Staphylococcus aureus SAOUHSC_01724 TPR_REGION domain-containing protein [Q2FXV7]

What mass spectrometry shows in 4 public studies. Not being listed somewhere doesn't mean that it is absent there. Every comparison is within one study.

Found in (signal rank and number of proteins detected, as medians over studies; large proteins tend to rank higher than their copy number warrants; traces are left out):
• cultured cells  #1000 of 1600 (3 studies, 950 to 1100)

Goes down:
• monensin-resistant mutant 1 vs susceptible parent strain, in Staphylococcus aureus USA300 JE2 strains grown in Mueller-Hinton broth: 1.7× (n=2)
• monensin-resistant mutant 2 vs susceptible parent strain, in Staphylococcus aureus USA300 JE2 strains grown in Mueller-Hinton broth: 1.5× (n=2)
• monensin-resistant mutant 4 vs susceptible parent strain, in Staphylococcus aureus USA300 JE2 strains grown in Mueller-Hinton broth: 1.4× (n=2)